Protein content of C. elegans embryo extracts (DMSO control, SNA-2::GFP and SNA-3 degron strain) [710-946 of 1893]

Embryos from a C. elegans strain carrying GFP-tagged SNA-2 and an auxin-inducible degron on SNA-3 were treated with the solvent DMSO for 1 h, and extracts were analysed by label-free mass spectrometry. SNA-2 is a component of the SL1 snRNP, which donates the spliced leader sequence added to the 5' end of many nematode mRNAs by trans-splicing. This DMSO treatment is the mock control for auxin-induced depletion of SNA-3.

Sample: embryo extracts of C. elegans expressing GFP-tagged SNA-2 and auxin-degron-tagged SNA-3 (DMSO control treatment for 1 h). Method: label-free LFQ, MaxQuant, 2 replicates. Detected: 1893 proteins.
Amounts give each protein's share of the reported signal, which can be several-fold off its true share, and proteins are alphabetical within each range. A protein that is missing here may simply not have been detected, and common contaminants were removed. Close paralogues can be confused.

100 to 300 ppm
gene	name
acdh-1	Short/branched chain specific acyl-CoA dehydrogenase, mitochondrial
adsl-1	Adenylosuccinate lyase
aly-1	Chromatin target of PRMT1 protein C-terminal domain-containing protein
ccar-1	SAP domain-containing ribonucleoprotein
CELE_F15B9.8	Beta/gamma crystallin 'Greek key' domain-containing protein
CELE_F19B6.1	Uridine kinase
CELE_F25G6.9	Signal recognition particle 14 kDa protein
CELE_F35G12.12	26S proteasome non-ATPase regulatory subunit 5
CELE_F49C12.9	UBA domain-containing protein
CELE_Y69A2AR.18	F-ATPase gamma subunit
chp-1	Cysteine and histidine-rich domain-containing protein 1
ctf-4	WDHD1/CFT4 second beta-propeller domain-containing protein
cyn-15	peptidylprolyl isomerase
daf-18	Phosphatidylinositol 3,4,5-trisphosphate 3-phosphatase and dual-specificity protein phosphatase daf-18
dlst-1	Dihydrolipoyllysine-residue succinyltransferase component of 2-oxoglutarate dehydrogenase complex, mitochondrial
dnj-13	DnaJ homolog subfamily B member 13
dss-1	Probable 26S proteasome complex subunit dss-1
ebp-1	Microtubule End Binding Protein
F27D4.4	Zinc finger CCCH domain-containing protein 15 homolog
F37C4.5	Protein F37C4.5
fah-1	Fumarylacetoacetase
gsp-1	Serine/threonine-protein phosphatase PP1-alpha
hecd-1	E3 ubiquitin-protein ligase hecd-1
hmg-1.1	HMG box domain-containing protein
imb-1	Importin N-terminal domain-containing protein
lam-2	Laminin-like protein lam-2
lcmt-1	Leucine carboxyl methyltransferase 1
lsm-4	Probable U6 snRNA-associated Sm-like protein LSm4
nkb-1	Sodium/potassium-transporting ATPase subunit beta-1
npa-1	Nematode polyprotein allergen related, post-translationnally cleaved, the diverse 14.5 kDa cleavage products bind lipids and retinol (164.6 kD) (Npa-1)
nsf-1	Vesicle-fusing ATPase
pabp-2	RRM domain-containing protein
pes-2.1	F-box domain-containing protein
pfk-1.1	ATP-dependent 6-phosphofructokinase 1
pfkb-1.1	6-phosphofructo-2-kinase domain-containing protein
pph-5	Serine/threonine-protein phosphatase 5
pptr-1	Serine/threonine-protein phosphatase 2A regulatory subunit pptr-1
pptr-2	Serine/threonine protein phosphatase 2A regulatory subunit
rml-5	NAD(P)-binding domain-containing protein
sca-1	Calcium-transporting ATPase
srpa-68	Signal recognition particle subunit SRP68
sucg-1	Succinate--CoA ligase [GDP-forming] subunit beta, mitochondrial
sur-6	Serine/threonine-protein phosphatase 2A regulatory subunit sur-6
T22D1.3	Inosine-5'-monophosphate dehydrogenase
tbcb-1	Tubulin-specific chaperone B
uev-1	Ubiquitin-conjugating enzyme E2 variant 1
upp-1	Uridine and thymidine phosphorylase
vha-14	V-type proton ATPase subunit D
yrs-2	Tyrosine--tRNA ligase

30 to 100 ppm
symbol	protein_name
acin-1	SAP domain-containing protein
agl-1	Glycogen debranching enzyme
ain-1	ALG-1 INteracting protein
air-1	Aurora kinase
anat-1	N-acetyltransferase domain-containing protein
apb-1	AP complex subunit beta
aprt-1	Adenine phosphoribosyltransferase
ard-1	3-hydroxyacyl-CoA dehydrogenase type-2
arl-8	ADP-ribosylation factor-like protein 8B
arx-3	Actin-related protein 2/3 complex subunit
arx-6	Probable actin-related protein 2/3 complex subunit 4
arx-7	Actin-related protein 2/3 complex subunit 5
atg-7	Ubiquitin-like modifier-activating enzyme ATG7
atp-4	ATP synthase-coupling factor 6, mitochondrial
atp-5	ATP synthase subunit d, mitochondrial
atx-2	Ataxin-2 homolog
bub-1	Mitotic checkpoint serine/threonine-protein kinase bub-1
C02C2.6	TIP41-like protein
C02F5.3	Uncharacterized GTP-binding protein C02F5.3
C11D2.7	PUA domain-containing protein
C14B9.2	Probable protein disulfide-isomerase A4
C29F7.2	CHK kinase-like domain-containing protein
cap-2	F-actin-capping protein subunit beta
ccf-1	CCR4-NOT transcription complex subunit 7
cdc-5l	Cell division cycle 5-like protein
cdl-1	Histone RNA hairpin-binding protein
cee-1	Conserved Edge Expressed protein
CELE_F14H3.6	Non-structural maintenance of chromosomes element 4
CELE_F20D1.3	Protein Skeletor
CELE_F20G2.2	DeHydrogenases, Short chain
CELE_F35D11.4	CYTH domain-containing protein
CELE_F48E8.3	fumarate reductase (NADH)
CELE_F56A8.3	Disease resistance R13L4/SHOC-2-like LRR domain-containing protein
CELE_F56C9.10	BCAS3 WD40 domain-containing protein
CELE_T20F5.6	RING-type domain-containing protein
CELE_T25G3.3	60S ribosomal export protein NMD3
CELE_Y37E11B.5	tRNA-dihydrouridine(47) synthase
CELE_Y38E10A.22	Armadillo-type protein
CELE_Y39G10AR.9	WD_REPEATS_REGION domain-containing protein
CELE_Y71H2AM.11	Peptidase M20 dimerisation domain-containing protein
CELE_Y71H2AM.20	Serine/threonine-protein phosphatase 2A activator
clp-7	Calpain catalytic domain-containing protein
cpf-1	Cleavage stimulation factor 50 kDa subunit
csn-5	COP9 signalosome complex subunit 5
cul-3	Cullin-3
cyn-1	Peptidyl-prolyl cis-trans isomerase 1
cytb-5.2	Cytochrome b5 heme-binding domain-containing protein
dbn-1	DreBriN 1/DreBriN-like (Where Drebrin is from Developmentally REgulated BRaIN protein) family homolog
dcr-1	Endoribonuclease dcr-1
dcs-1	m7GpppX diphosphatase
ddi-1	Protein DDI1 homolog 1
deps-1	P-granule-associated protein deps-1
dhs-6	Hydroxysteroid dehydrogenase-like protein 2
disl-2	DIS3-like exonuclease 2
dkc-1	Putative H/ACA ribonucleoprotein complex subunit 4
dli-1	Dynein light intermediate chain
dpf-3	Dipeptidyl Peptidase Four (IV) family
dpy-18	Prolyl 4-hydroxylase subunit alpha-1
dpyd-1	Dihydropyrimidine dehydrogenase [NADP(+)]
dtmk-1	Thymidylate kinase
dyrb-1	Dynein light chain roadblock
eat-6	Sodium/potassium-transporting ATPase subunit alpha
edc-4	FHA domain-containing protein
eif-3.j	Eukaryotic translation initiation factor 3 30 kDa subunit
emb-5	Suppressor of Ty 6 homolog
epi-1	Laminin-like protein epi-1
epn-1	ENTH domain-containing protein
F01G4.6	Phosphate carrier protein, mitochondrial
F07F6.4	Uncharacterized protein F07F6.4
F14E5.2	Golgi apparatus protein 1 homolog
F37F2.2	Probable signal recognition particle 19 kDa protein
F58F12.1	ATP synthase subunit delta, mitochondrial
fau-1	Ubiquitin-like domain-containing protein
fem-2	Protein phosphatase fem-2
fkb-5	Peptidyl-prolyl cis-trans isomerase
fntb-1	Protein farnesyltransferase subunit beta
frm-1	Moesin/ezrin/radixin homolog 1
gale-1	UDP-glucose 4-epimerase
gclm-1	GCS light chain
gcs-1	Glutamate--cysteine ligase
gfat-1	glutamine--fructose-6-phosphate transaminase (isomerizing)
glf-1	Amine oxidase domain-containing protein
gmap-1	GM2 Activator Protein family member
gpc-2	G protein gamma domain-containing protein
grwd-1	Glutamate-rich WD repeat-containing protein 1
gspd-1	Glucose-6-phosphate 1-dehydrogenase
guk-1	guanylate kinase
gut-2	U6 snRNA-associated Sm-like protein LSm2
hcf-1	Host cell factor homolog hcf-1
hda-1	Histone deacetylase 1
his-74	Histone H3.3-like type 2
hmp-1	Alpha-catenin-like protein hmp-1
hrpc-1	RRM domain-containing protein
hrpu-2	RRM domain-containing protein
idhg-1	Isocitrate dehydrogenase
ife-2	Eukaryotic translation initiation factor 4E-2
ile-1	ERGIC-53-like protein
inos-1	Inositol-3-phosphate synthase
kin-10	Casein kinase II subunit beta
lbp-3	Fatty acid-binding protein homolog 3
let-754	Adenylate kinase
lev-11	Tropomyosin isoforms a/b/d/f
lgg-1	Protein lgg-1
lin-40	DIOX_N domain-containing protein
lin-66	GATA-type domain-containing protein
lis-1	Lissencephaly-1 homolog
lmn-1	Lamin-1
lmp-1	LAMP family protein lmp-1
lmtr-2	Ragulator complex protein LAMTOR2 homolog
lsm-8	U6 snRNA-associated Sm-like protein LSm8
mask-1	Ankyrin repeat and KH domain-containing protein mask-1
mdf-2	Mitotic spindle assembly checkpoint protein MAD2A
men-1	Malic enzyme
mep-1	MOG interacting and ectopic P-granules protein 1
mthf-1	Probable methylenetetrahydrofolate reductase (NADPH)
mvk-1	GHMP kinase C-terminal domain-containing protein
nhl-2	B box-type domain-containing protein
nol-58	Nop domain-containing protein
npp-16	Nuclear pore complex protein npp-16
npp-20	Protein SEC13 homolog
nprt-1	Nicotinate phosphoribosyltransferase
nra-4	Nicotinic receptor-associated protein 4
nrde-3	Nuclear RNAi defective-3 protein
ntl-3	Not3 domain-containing protein
nxf-1	Nuclear RNA export factor 1
nxt-1	NTF2-related export protein
ogt-1	UDP-N-acetylglucosamine--peptide N-acetylglucosaminyltransferase
ost-1	SPARC
pdha-1	Probable pyruvate dehydrogenase E1 component subunit alpha, mitochondrial
pfd-4	Probable prefoldin subunit 4
pgl-3	Guanyl-specific ribonuclease pgl-3
plrg-1	Pleiotropic regulator 1
pmt-2	Phosphoethanolamine N-methyltransferase 2
pola-1	DNA polymerase
pqn-53	Prion-like-(Q/N-rich)-domain-bearing protein
prp-17	Pre-mRNA-processing factor 17
prp-9	Matrin-type domain-containing protein
qns-1	Glutamine-dependent NAD(+) synthetase
rab-5	small monomeric GTPase
rab-7	Ras-related protein Rab-7a
ran-5	RanBD1 domain-containing protein
rde-12	DEAD-box ATP-dependent RNA helicase rde-12
rde-4	DRBM domain-containing protein
rfl-1	NEDD8-activating enzyme E1 catalytic subunit
rho-1	Ras-like GTP-binding protein rhoA
rml-4	dTDP-D-glucose 4,6-dehydratase
rpia-1	Probable-ribose 5-phosphate isomerase
rsks-1	Ribosomal protein S6 kinase beta
rsp-1	Probable splicing factor, arginine/serine-rich 1
rsp-8	RRM domain-containing protein
saps-1	Serine/threonine-protein phosphatase 6 regulatory subunit
sart-3	Spliceosome associated factor 3, U4/U6 recycling protein
sec-24.2	Yeast SEC homolog
sec-31	WD_REPEATS_REGION domain-containing protein
smc-3	Structural maintenance of chromosomes protein 3
smg-2	Regulator of nonsense transcripts 1
smk-1	Serine/threonine-protein phosphatase 4 regulatory subunit 3-like central domain-containing protein
sna-2	Small Nuclear RNA (snRNA) Associated protein
snr-4	Probable small nuclear ribonucleoprotein Sm D2
snrp-40.1	U5 small nuclear ribonucleoprotein 40 kDa protein
snx-3	Sorting nexin-3
spk-1	Serine/threonine-protein kinase spk-1
spp-10	Saposin B-type domain-containing protein
spt-5	Transcription elongation factor SPT5
srrt-1	Serrate RNA effector molecule homolog
sucl-2	Succinate--CoA ligase [ADP/GDP-forming] subunit alpha, mitochondrial
sup-26	RRM domain-containing protein
swsn-6	Actin-related protein 4
syf-1	Pre-mRNA-splicing factor SYF1
tbca-1	Tubulin-specific chaperone A
tcer-1	WW domain-containing protein
trm-1	tRNA (guanine(26)-N(2))-dimethyltransferase
tufm-1	Elongation factor Tu, mitochondrial
twf-2	Twinfilin
uaf-2	Splicing factor U2AF 35 kDa subunit
ufd-1	Ubiquitin fusion degradation protein 1 homolog
ufd-2	Ubiquitin conjugation factor E4 ufd-2
ufm-1	Ubiquitin-fold modifier 1
unc-37	Transcription factor unc-37
unc-45	UNC-45
unc-85	Probable histone chaperone asf-1
vha-15	Probable V-type proton ATPase subunit H 2
vha-19	V-type proton ATPase subunit S1
vha-20	Vacuolar H ATPase
vps-35	Vacuolar protein sorting-associated protein 35
wapl-1	Wings apart-like protein homolog 1
ZK632.4	Probable mannose-6-phosphate isomerase
ztf-7	Zinc finger protein ztf-7